# Sus scrofa EMC4, ER membrane protein complex subunit 4

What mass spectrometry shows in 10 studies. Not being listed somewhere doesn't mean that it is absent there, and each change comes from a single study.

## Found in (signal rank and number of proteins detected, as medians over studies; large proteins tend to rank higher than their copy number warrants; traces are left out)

  pancreatic ductal organoids  rank 2200 of 8300 (1 study)
  pituitary gland  rank 2200 of 6400 (1 study)
  granulosa cells  rank 1700 of 3700 (2 studies, 1200 to 2300)
  stomach fundus  rank 1700 of 2400 (1 study)
  proximal colon  rank 2100 of 3500 (1 study)
  pancreas  rank 3100 of 6500 (2 studies, 2600 to 3600)
  cecum  rank 2300 of 3500 (1 study)
  anterior pituitary cells  rank 3300 of 6400 (1 study)
  liver  rank 3300 of 5600 (1 study)
  lung  rank 3400 of 6100 (1 study)